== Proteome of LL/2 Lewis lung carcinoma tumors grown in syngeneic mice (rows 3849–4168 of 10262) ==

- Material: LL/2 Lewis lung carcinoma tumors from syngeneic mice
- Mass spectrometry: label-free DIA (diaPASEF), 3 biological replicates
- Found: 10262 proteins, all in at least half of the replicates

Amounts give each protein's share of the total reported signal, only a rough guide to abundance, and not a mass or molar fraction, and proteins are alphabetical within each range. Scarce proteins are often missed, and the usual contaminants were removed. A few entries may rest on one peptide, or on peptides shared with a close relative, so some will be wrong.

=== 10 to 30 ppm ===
gene_name	accession
Abca2	P41234
Abr	Q5SSL4
Abraxas2	Q3TCJ1
Actr10	Q9QZB7
Adprs	Q8CG72
Adss1	P28650
Aif1l	Q9EQX4
Aifm2	Q8BUE4
Alcam	Q61490
Aldh1b1	Q9CZS1
Aldh4a1	Q8CHT0
Alg1	Q921Q3
Alg6	Q3TAE8
Apaf1	O88879
Appl2	Q8K3G9
Araf	P04627
Arfgef1	G3X9K3
Arhgap10	Q6Y5D8
Arhgap5	P97393
Arhgef15	Q5FWH6
Arid1a	A2BH40
Arid1b	E9Q4N7
Aspscr1	Q8VBT9
Atad2	Q8CDM1
Atg5	Q99J83
Atp5if1	O35143
Atp6ap2	Q9CYN9
Atp6v1b1	Q91YH6
Atp8a1	P70704
Atpaf2	Q91YY4
Atrx	Q61687
B3galt6	Q91Z92
Babam2	Q8K3W0
Bccip	Q9CWI3
Bcl7b	Q921K9
Bicd2	Q921C5
Bid	P70444
Bltp2	Q5SYL3
Brcc3	P46737
Bst1	Q64277
Camk1d	Q8BW96
Cand2	Q6ZQ73
Carmil3	Q3UFQ8
Carnmt1	Q80UY1
Ccdc25	Q78PG9
Ccdc86	Q9JJ89
Ccna2	P51943
Ccnk	O88874
Cdc123	Q8CII2
Cdc42bpa	Q3UU96
Cdca8	Q8BHX3
Cdh5	P55284
Cdv3	Q4VAA2
Cep55	Q8BT07
Cert1	Q9EQG9
Ces1c	P23953
Cggbp1	Q8BHG9
Chkb	O55229
Clip2	Q9Z0H8
Cmtm3	Q99LJ5
Cnot9	Q9JKY0
Cnp	P16330
Cog7	Q3UM29
Commd4	Q9CQ02
Commd8	Q9CZG3
Coq4	Q8BGB8
Coq7	P97478
Crip1	P63254
Csnk1g3	Q8C4X2
Cwc22	Q8C5N3
Cyp2d11	P24457
Cyp4v2	Q9DBW0
Dck	P43346
Dctn6	Q9WUB4
Dcun1d5	Q9CXV9
Ddr2	Q62371
Ddx28	Q9CWT6
Dgke	Q9R1C6
Dglucy	Q8BH86
Dmac2	Q9D7K5
Dmxl1	Q6PNC0
Dohh	Q99LN9
Dolpp1	Q9JMF7
Dph1	Q5NCQ5
Drap1	Q9D6N5
Dst	Q91ZU6
Dus3l	Q91XI1
Dysf	Q9ESD7
Eefsec	Q9JHW4
Elovl5	Q8BHI7
Esam	Q925F2
Exd2	Q8VEG4
Exoc1	Q8R3S6
Extl2	Q9ES89
Fam91a1	Q3UVG3
Farp2	Q91VS8
Fau	P62862
Fbln2	P37889
Fbxo6	Q9QZN4
Fip1l1	Q9D824
Fmo5	P97872
Galc	P54818
Gatad2a	Q8CHY6
Gbp1	Q01514
Ggct	Q9D7X8
Git2	Q9JLQ2
Glipr2	Q9CYL5
Golga2	Q921M4
Gpkow	Q56A08
Gprc5a	Q8BHL4
Gsdmc	Q99NB5
Gss	P51855
Gsta4	P24472
Gtf2e1	Q9D0D5
Guf1	Q8C3X4
Hbs1l	Q69ZS7
Hcfc2	Q9D968
Hck	P08103
Hdhd2	Q3UGR5
Hook3	Q8BUK6
Hras	Q61411
Hsbp1	Q9CQZ1
Ikbkb	O88351
Inava	Q7TN12
Inpp1	P49442
Inpp5d	Q9ES52
Ints2	Q80UK8
Ints4	Q8CIM8
Ints6	Q6PCM2
Ints7	Q7TQK1
Irf2bp1	Q8R3Y8
Isoc2a	P85094
Kat7	Q5SVQ0
Klhl42	Q8BFQ9
Kti12	Q9D1R2
Laptm4a	Q60961
Letmd1	Q924L1
Limd1	Q9QXD8
Lonp2	Q9DBN5
Lrba	Q9ESE1
Lrrc8a	Q80WG5
Lsg1	Q3UM18
Lsm5	P62322
Maea	Q4VC33
Mafg	O54790
Maged1	Q9QYH6
Maip1	Q8BHE8
Map2k3	O09110
Map3k4	O08648
Map3k5	O35099
Map4k5	Q8BPM2
Mbd2	Q9Z2E1
Mbd3	Q9Z2D8
Mccc1	Q99MR8
Mcfd2	Q8K5B2
Mcub	Q810S1
Me3	Q8BMF3
Med1	Q925J9
Med17	Q8VCD5
Mettl13	Q91YR5
Mmp3	P28862
Mrpl55	Q9CZ83
Mrrf	Q9D6S7
Msra	Q9D6Y7
Mtmr3	Q8K296
Mtmr6	Q8VE11
Myd88	P22366
Myo6	Q64331
Myo9b	Q9QY06
Mzt1	Q8BUR9
Nacc1	Q7TSZ8
Nadk2	Q8C5H8
Ncapg2	Q6DFV1
Ndfip1	Q8R0W6
Ndufaf4	Q9D1H6
Nelfa	Q8BG30
Nelfe	P19426
Neu1	O35657
Nipbl	Q6KCD5
Nlrx1	Q3TL44
Nop9	Q8BMC4
Nt5c2	Q3V1L4
Nt5e	Q61503
Nxt2	Q3UNA4
Ogfr	Q99PG2
Otud4	B2RRE7
Otulin	Q3UCV8
P01647	P01647
P01746	P01746
Pacc1	Q9D771
Pacs1	Q8K212
Padi4	Q9Z183
Pakap	O54931
Pald1	P70261
Parp12	Q8BZ20
Parp4	E9PYK3
Paxbp1	P58501
Pbk	Q9JJ78
Pcyt1a	P49586
Pdp1	Q3UV70
Pex16	Q91XC9
Pex3	Q9QXY9
Pf4	Q9Z126
Pfkfb4	Q6DTY7
Pik3c3	Q6PF93
Pip5k1c	O70161
Pir	Q9D711
Pisd	Q8BSF4
Pkn2	Q8BWW9
Pla2g7	Q60963
Pla2r1	Q62028
Plac8	Q9JI48
Plcd1	Q8R3B1
Plk1	Q07832
Pold2	O35654
Pole3	Q9JKP7
Ppfibp2	O35711
Ppp1r10	Q80W00
Ppp2r1b	Q7TNP2
Ppp6r1	Q7TSI3
Procr	Q64695
Prpf39	Q8K2Z2
Prxl2a	Q9CYH2
Prxl2b	Q9DB60
Psenen	Q9CQR7
Ptpn2	Q06180
Ptrhd1	D3Z4S3
Pyhin1	Q8BV49
Qtrt2	B8ZXI1
R3hdm2	Q80TM6
Rab27a	Q9ERI2
Rab29	Q91YQ1
Rabgap1	A2AWA9
Rabl3	Q9D4V7
Ralgapb	Q8BQZ4
Rb1cc1	Q9ESK9
Rbfox3	Q8BIF2
Rbm27	Q5SFM8
Rbm38	Q62176
Rbsn	Q80Y56
Renbp	P82343
Rhbdl2	A2AGA4
Ric1	Q69ZJ7
Ric8a	Q3TIR3
Rnf114	Q9ET26
Rpf1	Q7TND5
Rpia	P47968
Rpp25l	Q99JH1
Rpp38	Q80UU2
Rps6kb1	Q8BSK8
Rptor	Q8K4Q0
Rtf1	A2AQ19
Sap30bp	Q02614
Scd2	P13011
Scfd2	Q8BTY8
Scly	Q9JLI6
Sdcbp	O08992
Senp3	Q9EP97
Serpinb8	O08800
Serpinf2	Q61247
Setx	A2AKX3
Sft2d2	Q8VD57
Sgcd	P82347
Siae	P70665
Sipa1	P46062
Slc25a46	Q9CQS4
Slc30a9	Q5IRJ6
Slc44a2	Q8BY89
Slc5a3	Q9JKZ2
Slc9a9	Q8BZ00
Slmap	Q3URD3
Sltm	Q8CH25
Smad4	P97471
Smg5	Q6ZPY2
Smim8	Q9CQQ0
Snx7	Q9CY18
Sp1	O89090
Sp110	Q8BVK9
Srp19	Q9D7A6
Sspn	Q62147
St3gal1	P54751
Stam2	O88811
Stk10	O55098
Stk38l	Q7TSE6
Sts	P50427
Sumo3	Q9Z172
Tagln	P37804
Tbc1d10a	P58802
Tbc1d22a	Q8R5A6
Tbc1d9b	Q5SVR0
Timeless	Q9R1X4
Tjp2	Q9Z0U1
Tkfc	Q8VC30
Tmem176a	Q9DCS1
Tmub1	Q9JMG3
Tns2	Q8CGB6
Tom1	O88746
Top1mt	Q8R4U6
Traf7	Q922B6
Trmu	Q9DAT5
Tubgcp3	P58854
Txn2	P97493
Uaca	Q8CGB3
Ubap2l	Q80X50
Ube2a	Q9Z255
Ube2d1	P61080
Ube4a	E9Q735
Ubr2	Q6WKZ8
Usp15	Q8R5H1
Usp40	Q8BWR4
Vhl	P40338
Vps18	Q8R307
Vps26c	O35075
Vps28	Q9D1C8
Vps51	Q3UVL4
Vrk2	Q8BN21
Yrdc	Q3U5F4
Znf326	O88291
Znf518b	B2RRE4
Znhit3	Q9CQK1